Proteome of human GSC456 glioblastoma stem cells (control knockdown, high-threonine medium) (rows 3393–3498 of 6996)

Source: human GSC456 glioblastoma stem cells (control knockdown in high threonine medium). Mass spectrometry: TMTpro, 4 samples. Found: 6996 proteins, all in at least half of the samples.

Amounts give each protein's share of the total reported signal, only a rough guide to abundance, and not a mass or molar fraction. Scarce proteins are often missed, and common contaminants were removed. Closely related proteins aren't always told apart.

{"Rank": 3393, "Gene name": "TRIM16", "Accession": "O95361", "Description": "Tripartite motif-containing protein 16", "Abundance (ppm)": 72}
{"Rank": 3394, "Gene name": "NDUFA5", "Accession": "Q16718", "Description": "NADH dehydrogenase [ubiquinone] 1 alpha subcomplex subunit 5", "Abundance (ppm)": 72}
{"Rank": 3395, "Gene name": "THEM6", "Accession": "Q8WUY1", "Description": "Protein THEM6", "Abundance (ppm)": 71}
{"Rank": 3396, "Gene name": "GOSR1", "Accession": "E9PCW1", "Description": "Golgi SNAP receptor complex member 1", "Abundance (ppm)": 71}
{"Rank": 3397, "Gene name": "ATP9A", "Accession": "O75110", "Description": "Probable phospholipid-transporting ATPase IIA", "Abundance (ppm)": 71}
{"Rank": 3398, "Gene name": "ATPAF1", "Accession": "I3L448", "Description": "ATP synthase mitochondrial F1 complex assembly factor 1", "Abundance (ppm)": 71}
{"Rank": 3399, "Gene name": "FOXRED1", "Accession": "Q96CU9", "Description": "FAD-dependent oxidoreductase domain-containing protein 1", "Abundance (ppm)": 71}
{"Rank": 3400, "Gene name": "ABCB6", "Accession": "Q9NP58", "Description": "ATP-binding cassette sub-family B member 6", "Abundance (ppm)": 71}
{"Rank": 3401, "Gene name": "HINT3", "Accession": "Q9NQE9", "Description": "Adenosine 5'-monophosphoramidase HINT3", "Abundance (ppm)": 71}
{"Rank": 3402, "Gene name": "THOC5", "Accession": "Q13769", "Description": "THO complex subunit 5", "Abundance (ppm)": 71}
{"Rank": 3403, "Gene name": "RAB6B", "Accession": "Q9NRW1", "Description": "Ras-related protein Rab-6B", "Abundance (ppm)": 71}
{"Rank": 3404, "Gene name": "THOC6", "Accession": "Q86W42", "Description": "THO complex subunit 6", "Abundance (ppm)": 71}
{"Rank": 3405, "Gene name": "FANCD2", "Accession": "Q9BXW9", "Description": "Fanconi anemia group D2 protein", "Abundance (ppm)": 71}
{"Rank": 3406, "Gene name": "IFT27", "Accession": "Q9BW83", "Description": "Intraflagellar transport protein 27 homolog", "Abundance (ppm)": 71}
{"Rank": 3407, "Gene name": "SNU13", "Accession": "A0A3B3IUA2", "Description": "NHP2-like protein 1", "Abundance (ppm)": 71}
{"Rank": 3408, "Gene name": "VPS41", "Accession": "P49754", "Description": "Vacuolar protein sorting-associated protein 41 homolog", "Abundance (ppm)": 71}
{"Rank": 3409, "Gene name": "MAPK8IP3", "Accession": "A0A087WYG2", "Description": "C-Jun-amino-terminal kinase-interacting protein 3", "Abundance (ppm)": 71}
{"Rank": 3410, "Gene name": "MIEF1", "Accession": "B0QY95", "Description": "Mitochondrial dynamics protein MID51", "Abundance (ppm)": 71}
{"Rank": 3411, "Gene name": "ANO10", "Accession": "Q9NW15", "Description": "Anoctamin-10", "Abundance (ppm)": 71}
{"Rank": 3412, "Gene name": "MLF2", "Accession": "Q15773", "Description": "Myeloid leukemia factor 2", "Abundance (ppm)": 71}
{"Rank": 3413, "Gene name": "OPTN", "Accession": "Q96CV9", "Description": "Optineurin", "Abundance (ppm)": 71}
{"Rank": 3414, "Gene name": "RNF25", "Accession": "Q96BH1", "Description": "E3 ubiquitin-protein ligase RNF25", "Abundance (ppm)": 71}
{"Rank": 3415, "Gene name": "TBC1D13", "Accession": "Q9NVG8", "Description": "TBC1 domain family member 13", "Abundance (ppm)": 71}
{"Rank": 3416, "Gene name": "D2HGDH", "Accession": "Q8N465", "Description": "D-2-hydroxyglutarate dehydrogenase, mitochondrial", "Abundance (ppm)": 71}
{"Rank": 3417, "Gene name": "HLCS", "Accession": "P50747", "Description": "Biotin--protein ligase", "Abundance (ppm)": 70}
{"Rank": 3418, "Gene name": "ZNF318", "Accession": "Q5VUA4", "Description": "Zinc finger protein 318", "Abundance (ppm)": 70}
{"Rank": 3419, "Gene name": "NPEPL1", "Accession": "Q8NDH3", "Description": "Probable aminopeptidase NPEPL1", "Abundance (ppm)": 70}
{"Rank": 3420, "Gene name": "USE1", "Accession": "Q9NZ43", "Description": "Vesicle transport protein USE1", "Abundance (ppm)": 70}
{"Rank": 3421, "Gene name": "UBXN6", "Accession": "Q9BZV1", "Description": "UBX domain-containing protein 6", "Abundance (ppm)": 70}
{"Rank": 3422, "Gene name": "EXOG", "Accession": "Q9Y2C4", "Description": "Nuclease EXOG, mitochondrial", "Abundance (ppm)": 70}
{"Rank": 3423, "Gene name": "MACROD1", "Accession": "Q9BQ69", "Description": "ADP-ribose glycohydrolase MACROD1", "Abundance (ppm)": 70}
{"Rank": 3424, "Gene name": "SHC1", "Accession": "P29353", "Description": "SHC-transforming protein 1", "Abundance (ppm)": 70}
{"Rank": 3425, "Gene name": "NIF3L1", "Accession": "Q9GZT8", "Description": "NIF3-like protein 1", "Abundance (ppm)": 70}
{"Rank": 3426, "Gene name": "NUDT3", "Accession": "O95989", "Description": "Diphosphoinositol polyphosphate phosphohydrolase 1", "Abundance (ppm)": 70}
{"Rank": 3427, "Gene name": "TUT4", "Accession": "Q5TAX3", "Description": "Terminal uridylyltransferase 4", "Abundance (ppm)": 70}
{"Rank": 3428, "Gene name": "ALG1", "Accession": "Q9BT22", "Description": "Chitobiosyldiphosphodolichol beta-mannosyltransferase", "Abundance (ppm)": 70}
{"Rank": 3429, "Gene name": "NFYC", "Accession": "Q13952", "Description": "Nuclear transcription factor Y subunit gamma", "Abundance (ppm)": 70}
{"Rank": 3430, "Gene name": "CCS", "Accession": "J3KNF4", "Description": "Copper chaperone for superoxide dismutase", "Abundance (ppm)": 70}
{"Rank": 3431, "Gene name": "DCAKD", "Accession": "Q8WVC6", "Description": "Dephospho-CoA kinase domain-containing protein", "Abundance (ppm)": 70}
{"Rank": 3432, "Gene name": "STMN3", "Accession": "Q9NZ72", "Description": "Stathmin-3", "Abundance (ppm)": 70}
{"Rank": 3433, "Gene name": "MYO5B", "Accession": "Q9ULV0", "Description": "Unconventional myosin-Vb", "Abundance (ppm)": 70}
{"Rank": 3434, "Gene name": "VIRMA", "Accession": "Q69YN4", "Description": "Protein virilizer homolog", "Abundance (ppm)": 70}
{"Rank": 3435, "Gene name": "AGPAT1", "Accession": "Q99943", "Description": "1-acyl-sn-glycerol-3-phosphate acyltransferase alpha", "Abundance (ppm)": 70}
{"Rank": 3436, "Gene name": "MRPL27", "Accession": "Q9P0M9", "Description": "Large ribosomal subunit protein bL27m", "Abundance (ppm)": 70}
{"Rank": 3437, "Gene name": "ATAD1", "Accession": "Q8NBU5", "Description": "Outer mitochondrial transmembrane helix translocase", "Abundance (ppm)": 70}
{"Rank": 3438, "Gene name": "PSMF1", "Accession": "Q92530", "Description": "Proteasome inhibitor PI31 subunit", "Abundance (ppm)": 70}
{"Rank": 3439, "Gene name": "ACTR8", "Accession": "Q9H981", "Description": "Actin-related protein 8", "Abundance (ppm)": 70}
{"Rank": 3440, "Gene name": "XPO6", "Accession": "Q96QU8", "Description": "Exportin-6", "Abundance (ppm)": 70}
{"Rank": 3441, "Gene name": "USP22", "Accession": "Q9UPT9", "Description": "Ubiquitin carboxyl-terminal hydrolase 22", "Abundance (ppm)": 70}
{"Rank": 3442, "Gene name": "LSM14B", "Accession": "Q9BX40", "Description": "Protein LSM14 homolog B", "Abundance (ppm)": 70}
{"Rank": 3443, "Gene name": "HERC2", "Accession": "O95714", "Description": "E3 ubiquitin-protein ligase HERC2", "Abundance (ppm)": 69}
{"Rank": 3444, "Gene name": "MCAT", "Accession": "Q8IVS2", "Description": "Malonyl-CoA-acyl carrier protein transacylase, mitochondrial", "Abundance (ppm)": 69}
{"Rank": 3445, "Gene name": "TRAFD1", "Accession": "O14545", "Description": "TRAF-type zinc finger domain-containing protein 1", "Abundance (ppm)": 69}
{"Rank": 3446, "Gene name": "RING1", "Accession": "Q06587", "Description": "E3 ubiquitin-protein ligase RING1", "Abundance (ppm)": 69}
{"Rank": 3447, "Gene name": "ANAPC4", "Accession": "Q9UJX5", "Description": "Anaphase-promoting complex subunit 4", "Abundance (ppm)": 69}
{"Rank": 3448, "Gene name": "UROD", "Accession": "P06132", "Description": "Uroporphyrinogen decarboxylase", "Abundance (ppm)": 69}
{"Rank": 3449, "Gene name": "DNTTIP1", "Accession": "Q9H147", "Description": "Deoxynucleotidyltransferase terminal-interacting protein 1", "Abundance (ppm)": 69}
{"Rank": 3450, "Gene name": "NRP2", "Accession": "O60462", "Description": "Neuropilin-2", "Abundance (ppm)": 69}
{"Rank": 3451, "Gene name": "COQ9", "Accession": "O75208", "Description": "Ubiquinone biosynthesis protein COQ9, mitochondrial", "Abundance (ppm)": 69}
{"Rank": 3452, "Gene name": "IREB2", "Accession": "P48200", "Description": "Iron-responsive element-binding protein 2", "Abundance (ppm)": 69}
{"Rank": 3453, "Gene name": "LAMP1", "Accession": "P11279", "Description": "Lysosome-associated membrane glycoprotein 1", "Abundance (ppm)": 69}
{"Rank": 3454, "Gene name": "RINT1", "Accession": "Q6NUQ1", "Description": "RAD50-interacting protein 1", "Abundance (ppm)": 69}
{"Rank": 3455, "Gene name": "CASP7", "Accession": "P55210", "Description": "Caspase-7", "Abundance (ppm)": 69}
{"Rank": 3456, "Gene name": "MRPL10", "Accession": "Q7Z7H8", "Description": "Large ribosomal subunit protein uL10m", "Abundance (ppm)": 69}
{"Rank": 3457, "Gene name": "MYCBP2", "Accession": "O75592", "Description": "E3 ubiquitin-protein ligase MYCBP2", "Abundance (ppm)": 69}
{"Rank": 3458, "Gene name": "SEC11C", "Accession": "K7EJQ7", "Description": "Signal peptidase complex catalytic subunit SEC11", "Abundance (ppm)": 69}
{"Rank": 3459, "Gene name": "MRPL55", "Accession": "Q7Z7F7", "Description": "Large ribosomal subunit protein mL55", "Abundance (ppm)": 69}
{"Rank": 3460, "Gene name": "VPS26B", "Accession": "Q4G0F5", "Description": "Vacuolar protein sorting-associated protein 26B", "Abundance (ppm)": 69}
{"Rank": 3461, "Gene name": "DNM1", "Accession": "Q05193", "Description": "Dynamin-1", "Abundance (ppm)": 69}
{"Rank": 3462, "Gene name": "SUGP1", "Accession": "Q8IWZ8", "Description": "SURP and G-patch domain-containing protein 1", "Abundance (ppm)": 69}
{"Rank": 3463, "Gene name": "SNRPB", "Accession": "P14678", "Description": "Small nuclear ribonucleoprotein-associated proteins B and B'", "Abundance (ppm)": 69}
{"Rank": 3464, "Gene name": "DDI2", "Accession": "Q5TDH0", "Description": "Protein DDI1 homolog 2", "Abundance (ppm)": 69}
{"Rank": 3465, "Gene name": "GOLGA1", "Accession": "Q92805", "Description": "Golgin subfamily A member 1", "Abundance (ppm)": 69}
{"Rank": 3466, "Gene name": "MOB1B", "Accession": "Q7L9L4", "Description": "MOB kinase activator 1B", "Abundance (ppm)": 69}
{"Rank": 3467, "Gene name": "MANBA", "Accession": "O00462", "Description": "Beta-mannosidase", "Abundance (ppm)": 69}
{"Rank": 3468, "Gene name": "GID8", "Accession": "Q9NWU2", "Description": "Glucose-induced degradation protein 8 homolog", "Abundance (ppm)": 69}
{"Rank": 3469, "Gene name": "QTRT1", "Accession": "Q9BXR0", "Description": "Queuine tRNA-ribosyltransferase catalytic subunit 1", "Abundance (ppm)": 69}
{"Rank": 3470, "Gene name": "STAM2", "Accession": "O75886", "Description": "Signal transducing adapter molecule 2", "Abundance (ppm)": 69}
{"Rank": 3471, "Gene name": "JMJD6", "Accession": "B2WTI3", "Description": "Bifunctional arginine demethylase and lysyl-hydroxylase JMJD6", "Abundance (ppm)": 69}
{"Rank": 3472, "Gene name": "CYB5B", "Accession": "O43169", "Description": "Cytochrome b5 type B", "Abundance (ppm)": 69}
{"Rank": 3473, "Gene name": "GOLPH3", "Accession": "Q9H4A6", "Description": "Golgi phosphoprotein 3", "Abundance (ppm)": 69}
{"Rank": 3474, "Gene name": "GLMN", "Accession": "Q92990", "Description": "Glomulin", "Abundance (ppm)": 69}
{"Rank": 3475, "Gene name": "CISD1", "Accession": "Q9NZ45", "Description": "CDGSH iron-sulfur domain-containing protein 1", "Abundance (ppm)": 69}
{"Rank": 3476, "Gene name": "FRG1", "Accession": "Q14331", "Description": "Protein FRG1", "Abundance (ppm)": 69}
{"Rank": 3477, "Gene name": "BRD3", "Accession": "Q15059", "Description": "Bromodomain-containing protein 3", "Abundance (ppm)": 68}
{"Rank": 3478, "Gene name": "KRI1", "Accession": "Q8N9T8", "Description": "Protein KRI1 homolog", "Abundance (ppm)": 68}
{"Rank": 3479, "Gene name": "TJAP1", "Accession": "Q5JTD0", "Description": "Tight junction-associated protein 1", "Abundance (ppm)": 68}
{"Rank": 3480, "Gene name": "PLIN2", "Accession": "Q99541", "Description": "Perilipin-2", "Abundance (ppm)": 68}
{"Rank": 3481, "Gene name": "VTI1A", "Accession": "Q96AJ9", "Description": "Vesicle transport through interaction with t-SNAREs homolog 1A", "Abundance (ppm)": 68}
{"Rank": 3482, "Gene name": "ABCC1", "Accession": "P33527", "Description": "Multidrug resistance-associated protein 1", "Abundance (ppm)": 68}
{"Rank": 3483, "Gene name": "POLR2H", "Accession": "C9JLU1", "Description": "DNA-directed RNA polymerases I, II, and III subunit RPABC3", "Abundance (ppm)": 68}
{"Rank": 3484, "Gene name": "DNAJB2", "Accession": "P25686", "Description": "DnaJ homolog subfamily B member 2", "Abundance (ppm)": 68}
{"Rank": 3485, "Gene name": "ZNF706", "Accession": "Q9Y5V0", "Description": "Zinc finger protein 706", "Abundance (ppm)": 68}
{"Rank": 3486, "Gene name": "TLE3", "Accession": "H0YKT5", "Description": "Transducin-like enhancer protein 3", "Abundance (ppm)": 68}
{"Rank": 3487, "Gene name": "GPX7", "Accession": "Q96SL4", "Description": "Glutathione peroxidase 7", "Abundance (ppm)": 68}
{"Rank": 3488, "Gene name": "SSU72", "Accession": "Q9NP77", "Description": "RNA polymerase II subunit A C-terminal domain phosphatase SSU72", "Abundance (ppm)": 68}
{"Rank": 3489, "Gene name": "CDKAL1", "Accession": "Q5VV42", "Description": "Threonylcarbamoyladenosine tRNA methylthiotransferase", "Abundance (ppm)": 68}
{"Rank": 3490, "Gene name": "CHUK", "Accession": "O15111", "Description": "Inhibitor of nuclear factor kappa-B kinase subunit alpha", "Abundance (ppm)": 68}
{"Rank": 3491, "Gene name": "DHX57", "Accession": "Q6P158", "Description": "Putative ATP-dependent RNA helicase DHX57", "Abundance (ppm)": 68}
{"Rank": 3492, "Gene name": "METTL26", "Accession": "Q96S19", "Description": "Methyltransferase-like 26", "Abundance (ppm)": 68}
{"Rank": 3493, "Gene name": "ALKBH5", "Accession": "Q6P6C2", "Description": "RNA demethylase ALKBH5", "Abundance (ppm)": 68}
{"Rank": 3494, "Gene name": "ZC3HAV1L", "Accession": "Q96H79", "Description": "Zinc finger CCCH-type antiviral protein 1-like", "Abundance (ppm)": 68}
{"Rank": 3495, "Gene name": "PMM1", "Accession": "Q92871", "Description": "Phosphomannomutase 1", "Abundance (ppm)": 68}
{"Rank": 3496, "Gene name": "TMOD2", "Accession": "Q9NZR1", "Description": "Tropomodulin-2", "Abundance (ppm)": 68}
{"Rank": 3497, "Gene name": "NPM3", "Accession": "O75607", "Description": "Nucleoplasmin-3", "Abundance (ppm)": 68}
{"Rank": 3498, "Gene name": "CTNNAL1", "Accession": "Q9UBT7", "Description": "Alpha-catulin", "Abundance (ppm)": 68}